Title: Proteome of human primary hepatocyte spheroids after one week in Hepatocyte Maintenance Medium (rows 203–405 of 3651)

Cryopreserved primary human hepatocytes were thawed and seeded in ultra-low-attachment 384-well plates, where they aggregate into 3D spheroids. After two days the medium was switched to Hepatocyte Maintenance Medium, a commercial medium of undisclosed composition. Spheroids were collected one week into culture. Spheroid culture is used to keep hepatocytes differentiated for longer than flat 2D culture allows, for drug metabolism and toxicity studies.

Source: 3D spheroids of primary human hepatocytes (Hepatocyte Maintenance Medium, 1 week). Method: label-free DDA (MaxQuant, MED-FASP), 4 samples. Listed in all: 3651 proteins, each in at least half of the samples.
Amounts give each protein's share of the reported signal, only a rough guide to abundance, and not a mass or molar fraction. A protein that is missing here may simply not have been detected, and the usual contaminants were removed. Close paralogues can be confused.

ACADVL, Very long-chain specific acyl-CoA dehydrogenase, mitochondrial	0.1%
ACADM, Medium-chain specific acyl-CoA dehydrogenase, mitochondrial	0.1%
GBE1, 1,4-alpha-glucan-branching enzyme	0.1%
UGT1A6, UDP-glucuronosyltransferase 1A6	0.1%
PHGDH, D-3-phosphoglycerate dehydrogenase	0.098%
AGL, Glycogen debranching enzyme	0.098%
PKLR, Pyruvate kinase PKLR	0.098%
AOX1, Aldehyde oxidase	0.098%
ECI2, Enoyl-CoA delta isomerase 2	0.097%
LMNA, Prelamin-A/C	0.097%
HGD, Homogentisate 1,2-dioxygenase	0.096%
SLC27A2, Long-chain fatty acid transport protein 2	0.096%
INS-IGF2, Insulin, isoform 2	0.095%
HSP90AB1, Heat shock protein HSP 90-beta	0.095%
RPN2, Dolichyl-diphosphooligosaccharide--protein glycosyltransferase subunit 2	0.095%
ATP5PB, ATP synthase peripheral stalk subunit b, mitochondrial	0.094%
MTCH2, Mitochondrial carrier homolog 2	0.093%
DMGDH, Dimethylglycine dehydrogenase, mitochondrial	0.093%
HSDL2, Hydroxysteroid dehydrogenase-like protein 2	0.093%
ACAT2, Acetyl-CoA acetyltransferase, cytosolic	0.093%
CYP2E1, Cytochrome P450 2E1	0.092%
ACO2, Aconitate hydratase, mitochondrial	0.092%
YWHAZ, 14-3-3 protein zeta/delta	0.092%
ETFDH, Electron transfer flavoprotein-ubiquinone oxidoreductase, mitochondrial	0.091%
GSTK1, Glutathione S-transferase kappa 1	0.09%
PRDX4, Peroxiredoxin-4	0.09%
CALM3/CALM2/CALM1, Calmodulin-3	0.09%
LGALS4, Galectin-4	0.09%
SULT1A1, Sulfotransferase 1A1	0.09%
FH, Fumarate hydratase, mitochondrial	0.089%
ALDH9A1, 4-trimethylaminobutyraldehyde dehydrogenase	0.088%
DSP, Desmoplakin	0.088%
ANXA5, Annexin A5	0.085%
MMUT, Methylmalonyl-CoA mutase, mitochondrial	0.085%
ALDH1B1, Aldehyde dehydrogenase X, mitochondrial	0.085%
SARDH, Sarcosine dehydrogenase, mitochondrial	0.084%
CYP4A11, Cytochrome P450 4A11	0.084%
SERPINA3, Alpha-1-antichymotrypsin	0.084%
AZGP1, Zinc-alpha-2-glycoprotein	0.084%
NNMT, Nicotinamide N-methyltransferase	0.083%
RAB1A, Ras-related protein Rab-1A	0.083%
ACOX1, Peroxisomal acyl-coenzyme A oxidase 1	0.083%
APOA2, Apolipoprotein A-II	0.081%
HNRNPA2B1, Heterogeneous nuclear ribonucleoproteins A2/B1	0.081%
CYP2C9, Cytochrome P450 2C9	0.081%
ATP5PO, ATP synthase peripheral stalk subunit OSCP, mitochondrial	0.081%
PHB1, Prohibitin 1	0.08%
RPLP2, Large ribosomal subunit protein P2	0.08%
HSPA1B/HSPA1A, Heat shock 70 kDa protein 1B	0.08%
LMAN1, Protein ERGIC-53	0.08%
ALDH8A1, 2-aminomuconic semialdehyde dehydrogenase	0.08%
GSTA2, Glutathione S-transferase A2	0.079%
PIPOX, Peroxisomal sarcosine oxidase	0.079%
SHMT2, Serine hydroxymethyltransferase, mitochondrial	0.079%
APOC2, Apolipoprotein C-II	0.079%
PRKCSH, Glucosidase 2 subunit beta	0.079%
GPI, Glucose-6-phosphate isomerase	0.079%
ECI1, Enoyl-CoA delta isomerase 1, mitochondrial	0.078%
SLC25A1, Tricarboxylate transport protein, mitochondrial	0.077%
ALDH3A2, Aldehyde dehydrogenase family 3 member A2	0.077%
AIFM1, Apoptosis-inducing factor 1, mitochondrial	0.077%
QDPR, Dihydropteridine reductase	0.077%
GPD1, Glycerol-3-phosphate dehydrogenase [NAD(+)], cytoplasmic	0.076%
TUFM, Elongation factor Tu, mitochondrial	0.076%
ATP1A1, Sodium/potassium-transporting ATPase subunit alpha-1	0.075%
ANXA4, Annexin A4	0.075%
UGT2B10, UDP-glucuronosyltransferase 2B10	0.075%
NME2, Nucleoside diphosphate kinase B	0.075%
RPS3, Small ribosomal subunit protein uS3	0.075%
GLDC, Glycine dehydrogenase (decarboxylating), mitochondrial	0.074%
EIF4A1, Eukaryotic initiation factor 4A-I	0.073%
PGAM1, Phosphoglycerate mutase 1	0.07%
PGRMC1, Membrane-associated progesterone receptor component 1	0.069%
HSD17B10, 3-hydroxyacyl-CoA dehydrogenase type-2	0.069%
HMGCL, Hydroxymethylglutaryl-CoA lyase, mitochondrial	0.069%
GOT1, Aspartate aminotransferase, cytoplasmic	0.069%
CYB5R3, NADH-cytochrome b5 reductase 3	0.069%
CYP1A2, Cytochrome P450 1A2	0.068%
C11orf54, Ester hydrolase C11orf54	0.068%
ABCD3, ATP-binding cassette sub-family D member 3	0.068%
ACO1, Cytoplasmic aconitate hydratase	0.068%
CYP4F3, Cytochrome P450 4F3	0.068%
NCL, Nucleolin	0.068%
CCT8, T-complex protein 1 subunit theta	0.068%
KHK, Ketohexokinase	0.067%
HNRNPM, Heterogeneous nuclear ribonucleoprotein M	0.067%
RPS3A, Small ribosomal subunit protein eS1	0.067%
HMGCS1, Hydroxymethylglutaryl-CoA synthase, cytoplasmic	0.067%
MTARC2, Mitochondrial amidoxime reducing component 2	0.066%
SERPINC1, Antithrombin-III	0.066%
ESD, S-formylglutathione hydrolase	0.066%
GALK1, Galactokinase	0.066%
AKR7A3, Aldo-keto reductase family 7 member A3	0.065%
PAH, Phenylalanine-4-hydroxylase	0.065%
ACAD11, Acyl-CoA dehydrogenase family member 11	0.065%
HYOU1, Hypoxia up-regulated protein 1	0.064%
CPT2, Carnitine O-palmitoyltransferase 2, mitochondrial	0.064%
FMO5, Flavin-containing monooxygenase 5	0.064%
ERP29, Endoplasmic reticulum resident protein 29	0.064%
LAP3, Cytosol aminopeptidase	0.063%
HIBADH, 3-hydroxyisobutyrate dehydrogenase, mitochondrial	0.063%
FAH, Fumarylacetoacetase	0.062%
ATP5PD, ATP synthase peripheral stalk subunit d, mitochondrial	0.062%
RIDA, 2-iminobutanoate/2-iminopropanoate deaminase	0.061%
COX6C, Cytochrome c oxidase subunit 6C	0.061%
LSS, Lanosterol synthase	0.061%
PRDX2, Peroxiredoxin-2	0.06%
APOC1, Apolipoprotein C-I	0.06%
UBA1, Ubiquitin-like modifier-activating enzyme 1	0.06%
LRPPRC, Leucine-rich PPR motif-containing protein, mitochondrial	0.059%
COX4I1, Cytochrome c oxidase subunit 4 isoform 1, mitochondrial	0.059%
NADK2, NAD kinase 2, mitochondrial	0.059%
GATD3, Glutamine amidotransferase-like class 1 domain-containing protein 3, mitochondrial	0.059%
HIBCH, 3-hydroxyisobutyryl-CoA hydrolase, mitochondrial	0.059%
HNRNPA1/HNRNPA1L2/HNRNPA1L3, Heterogeneous nuclear ribonucleoprotein A1	0.059%
DDT/DDTL, D-dopachrome decarboxylase	0.059%
PEPD, Xaa-Pro dipeptidase	0.058%
DYNC1H1, Cytoplasmic dynein 1 heavy chain 1	0.058%
PRDX3, Thioredoxin-dependent peroxide reductase, mitochondrial	0.058%
CYP2C19, Cytochrome P450 2C19	0.058%
UGT1A9/UGT1A8/UGT1A10, UDP-glucuronosyltransferase 1A9	0.058%
DBI, Acyl-CoA-binding protein	0.058%
SUCLG1, Succinate--CoA ligase [ADP/GDP-forming] subunit alpha, mitochondrial	0.058%
TPM3, Tropomyosin alpha-3 chain	0.057%
DHRS4, Dehydrogenase/reductase SDR family member 4	0.057%
SOD1, Superoxide dismutase [Cu-Zn]	0.057%
ATP5F1C, ATP synthase F(1) complex subunit gamma, mitochondrial	0.057%
ITIH4, Inter-alpha-trypsin inhibitor heavy chain H4	0.057%
TYMP, Thymidine phosphorylase	0.056%
NPM1, Nucleophosmin	0.056%
RPSA, Small ribosomal subunit protein uS2	0.056%
PSME1, Proteasome activator complex subunit 1	0.056%
CMBL, Carboxymethylenebutenolidase homolog	0.055%
SAA4, Serum amyloid A-4 protein	0.055%
PPA1, Inorganic pyrophosphatase	0.055%
PSMD11, 26S proteasome non-ATPase regulatory subunit 11	0.055%
RPLP0/RPLP0P6, Large ribosomal subunit protein uL10	0.055%
PDIA6, Protein disulfide-isomerase A6	0.054%
PGD, 6-phosphogluconate dehydrogenase, decarboxylating	0.054%
PARK7, Parkinson disease protein 7	0.054%
APMAP, Adipocyte plasma membrane-associated protein	0.054%
IMMT, MICOS complex subunit MIC60	0.054%
CYP2C8, Cytochrome P450 2C8	0.053%
SND1, Staphylococcal nuclease domain-containing protein 1	0.053%
AK3, GTP:AMP phosphotransferase AK3, mitochondrial	0.053%
CCT2, T-complex protein 1 subunit beta	0.053%
ABHD14B, Putative protein-lysine deacylase ABHD14B	0.053%
CCT5, T-complex protein 1 subunit epsilon	0.053%
HNRNPK, Heterogeneous nuclear ribonucleoprotein K	0.053%
NAPRT, Nicotinate phosphoribosyltransferase	0.052%
MT1G, Metallothionein-1G	0.052%
SPRYD4, SPRY domain-containing protein 4	0.052%
CAP1, Adenylyl cyclase-associated protein 1	0.052%
RPL18, Large ribosomal subunit protein eL18	0.051%
AK4, Adenylate kinase 4, mitochondrial	0.051%
CYP2A6/CYP2A13, Cytochrome P450 2A6	0.051%
COMT, Catechol O-methyltransferase	0.051%
MT-CO2, Cytochrome c oxidase subunit 2	0.05%
BLVRB, Flavin reductase (NADPH)	0.05%
CCT3, T-complex protein 1 subunit gamma	0.05%
HSD17B13, 17-beta-hydroxysteroid dehydrogenase 13	0.05%
MYH14, Myosin-14	0.05%
ACSS2, Acetyl-coenzyme A synthetase, cytoplasmic	0.05%
KNG1, Kininogen-1	0.049%
ACOT13, Acyl-coenzyme A thioesterase 13	0.049%
TLN1, Talin-1	0.049%
CALD1, Caldesmon	0.049%
SDHB, Succinate dehydrogenase [ubiquinone] iron-sulfur subunit, mitochondrial	0.049%
DLD, Dihydrolipoyl dehydrogenase, mitochondrial	0.048%
UQCRC1, Cytochrome b-c1 complex subunit 1, mitochondrial	0.048%
H6PD, GDH/6PGL endoplasmic bifunctional protein	0.048%
RPS9, Small ribosomal subunit protein uS4	0.048%
CFB, Complement factor B	0.048%
CYP27A1, Sterol 26-hydroxylase, mitochondrial	0.048%
VDAC2, Non-selective voltage-gated ion channel VDAC2	0.048%
CS, Citrate synthase, mitochondrial	0.048%
MYL6, Myosin light polypeptide 6	0.048%
RPS2, Small ribosomal subunit protein uS5	0.047%
RPL13A, Large ribosomal subunit protein uL13	0.047%
LONP1, Lon protease homolog, mitochondrial	0.047%
C4B, Complement C4-B	0.047%
IVD, Isovaleryl-CoA dehydrogenase, mitochondrial	0.047%
ATP5MF, ATP synthase F(0) complex subunit f, mitochondrial	0.046%
HINT1, Adenosine 5'-monophosphoramidase HINT1	0.046%
MCCC2, Methylcrotonoyl-CoA carboxylase beta chain, mitochondrial	0.045%
ECHDC3, Enoyl-CoA hydratase domain-containing protein 3, mitochondrial	0.045%
PLG, Plasminogen	0.045%
AKR1B10, Aldo-keto reductase family 1 member B10	0.045%
TALDO1, Transaldolase	0.045%
LASP1, LIM and SH3 domain protein 1	0.045%
RPL5, Large ribosomal subunit protein uL18	0.045%
NIPSNAP1, Protein NipSnap homolog 1	0.044%
PECR, Peroxisomal trans-2-enoyl-CoA reductase	0.044%
MDH1, Malate dehydrogenase, cytoplasmic	0.044%
PCCA, Propionyl-CoA carboxylase alpha chain, mitochondrial	0.044%
ACLY, ATP-citrate synthase	0.044%
AK2, Adenylate kinase 2, mitochondrial	0.044%
TCP1, T-complex protein 1 subunit alpha	0.043%
ACSL5, Long-chain-fatty-acid--CoA ligase 5	0.043%
CBS, Cystathionine beta-synthase	0.043%
SQOR, Sulfide:quinone oxidoreductase, mitochondrial	0.043%
DHRS1, Dehydrogenase/reductase SDR family member 1	0.043%
CTH, Cystathionine gamma-lyase	0.043%